== Escherichia coli tpx – Thiol peroxidase ==

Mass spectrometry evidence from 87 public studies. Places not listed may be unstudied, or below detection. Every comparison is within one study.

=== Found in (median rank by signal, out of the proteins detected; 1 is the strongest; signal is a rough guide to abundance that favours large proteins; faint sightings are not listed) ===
• adhered cells: no. 72 of 1000 (1 study)
• cultured cells: no. 94 of 1600 (72 studies, middle half 65 to 150)
• biofilm: no. 120 of 2100 (2 studies, 100 to 120)
• cultured cells (Escherichia coli with Escherichia phage hildybeyeler): no. 130 of 2400 (1 study)
• cultured cells (Escherichia coli with Piromyces finnis): no. 120 of 1600 (1 study)
• cultured cells (Escherichia coli with Escherichia virus T7): no. 180 of 2700 (1 study)
• cultured cells (Escherichia coli with Eggerthella lenta): no. 130 of 1300 (1 study)
• SNU-C5 cells (Homo sapiens with Escherichia coli): no. 4400 of 9100 (1 study)

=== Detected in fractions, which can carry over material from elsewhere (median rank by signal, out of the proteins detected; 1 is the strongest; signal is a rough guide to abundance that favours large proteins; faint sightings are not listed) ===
• cultured cells, soluble fraction: no. 35 of 2100 (1 study)
• culture medium (Escherichia phage lambda with Escherichia coli): no. 71 of 1500 (1 study)
• cultured cells, inclusion bodies: no. 94 of 1100 (1 study)
• cultured cells, insoluble fraction: no. 130 of 1500 (4 studies, 55 to 180)
• cultured cells, 20S particles: no. 130 of 1100 (1 study)
• cultured cells, Tris-soluble fraction: no. 110 of 830 (1 study)
• cultured cells, 30S ribosomal particles: no. 170 of 1000 (1 study)
• cultured cells, cell surface: no. 150 of 700 (1 study)
• cultured cells, extracellular vesicles: no. 160 of 750 (1 study)
• cultured cells, 40S particles: no. 280 of 1000 (1 study)
• cultured cells, soluble high molecular weight fraction: no. 390 of 1800 (1 study)
• cultured cells, protein aggregates: no. 520 of 2400 (1 study)

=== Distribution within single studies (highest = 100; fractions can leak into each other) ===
• fractions of cultured cells: Tris-soluble fraction 100, Tris/Triton X-100-soluble fraction 9

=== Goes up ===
• Escherichia coli K-12 MG1655 cells | L31 deletion vs wild type | 2× (n=3)
• Escherichia coli MG1655 cells grown in LB | dnaKJ deletion vs wild type | 1.5× (n=2)
• Escherichia coli MG1655 cells grown in LB | dnaKJ and lon deletion vs wild type | 1.6× (n=2)
• Escherichia coli K-12 cells | norvaline added vs no addition, editing-deficient IleRS | 1.8× (n=4)
• uropathogenic Escherichia coli CFT073 cells grown in MOPS glucose minimal medium | aerobic vs anaerobic growth, wild type | 1.7× (n=3)
• Escherichia coli K-12 MG1655 cells grown in MOPS glucose minimal medium | aerobic vs anaerobic growth, wild type | 2.5× (n=3)
• Escherichia coli K-12 MG1655 cells grown in Gutnick minimal medium and nitrogen-starved for 24 h | hfq deletion vs wild type | 1.5× (n=3)
• Escherichia coli K-12 MG1655 cultures | 5x rnpA49 amplification vs rnpA49 parent, both at 40 C | 1.3× (n=2)
• Escherichia coli BW25113 cells grown anaerobically in LB with nitrate | mnmA deletion vs wild type | 1.9× (n=3)
• Escherichia coli K-12 MG1655 cultures in minimal medium | 0.95 mM glyphosate from start (chronic) vs vehicle control | 2.2× (n=3)
• Escherichia coli K-12 MG1655 cultures in minimal medium | 0.95 mM glyphosate added at 4 h (acute) vs vehicle control | 2× (n=3)
• human SNU-C5 colorectal cancer cells | EPEC-0 infection (2 h) vs uninfected | 17× (n=2)
• human SNU-C5 colorectal cancer cells | EPEC-1 infection (2 h) vs uninfected | 99× (n=2)
• human SNU-C5 colorectal cancer cells | EPEC-2 infection (2 h) vs uninfected | 70× (n=2)
• human SNU-C5 colorectal cancer cells | EPEC-1 TirAA infection (2 h) vs uninfected | 110× (n=2)

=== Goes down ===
• Escherichia coli W3110 Δrha cells carrying a rhamnose-inducible expression vector, grown in LB | periplasmic hGH production (DsbA signal peptide) vs empty vector | 2.7× (n=3)
• Escherichia coli W3110 Δrha cells carrying a rhamnose-inducible expression vector, grown in LB | periplasmic hGH production (OmpA signal peptide) vs empty vector | 4.3× (n=3)
• Escherichia coli W3110 Δrha cells carrying a rhamnose-inducible expression vector, grown in LB | periplasmic hGH production (PhoA signal peptide) vs empty vector | 8.5× (n=3)
• Escherichia coli K-12 DH5α cells grown in M9LB medium | early stationary phase vs exponential phase | 1.4× (n=3)
• OOPS interphase (protein-RNA adducts) from UV-cross-linked Escherichia coli K-12 DH5α cells grown in M9LB medium | early stationary phase vs exponential phase | 1.8× (n=3)
• Escherichia coli ATCC 25922 grown to early stationary phase in Mueller-Hinton broth | nitroxoline-resistant mutant M10 vs wild type | 1.9× (n=4)
• engineered fermentation-deficient Escherichia coli CM15 strain expressing the rBOX fatty-alcohol pathway, grown on glucose in M9 medium | evolved clones after 18 rounds of adaptive evolution vs starting unevolved strain | 2.5× (n=3)

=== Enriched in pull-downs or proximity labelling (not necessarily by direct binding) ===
• photoaffinity probe streptavidin pull-downs from Escherichia coli K-12 lysate | phosphohistidine analog probe pull-down vs methyl control probe pull-down | 2.2× (n=3)

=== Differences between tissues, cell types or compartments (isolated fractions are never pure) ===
• Escherichia coli K-12 MG1655 cells grown in LB to early stationary phase | Tris/Triton X-100-soluble fraction vs Tris-soluble fraction | 6.8× lower (n=3)
• Escherichia coli cultured cells | outer membrane vesicles vs parent whole bacteria | 5.1× lower (n=3)